Xenopus laevis psmb6.L – Proteasome subunit beta [Q3KPV9]

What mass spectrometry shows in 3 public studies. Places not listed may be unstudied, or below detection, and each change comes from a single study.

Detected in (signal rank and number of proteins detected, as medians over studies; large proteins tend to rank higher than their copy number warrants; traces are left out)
- oocytes | no. 260 of 5100 (1 study)

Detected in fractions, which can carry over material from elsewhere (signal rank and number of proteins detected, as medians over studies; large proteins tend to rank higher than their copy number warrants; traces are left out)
- egg extract, sucrose gradient fraction | no. 120 of 2000 (1 study)
- D11 blastomere, aspirated subcellular portion | no. 200 of 1200 (1 study)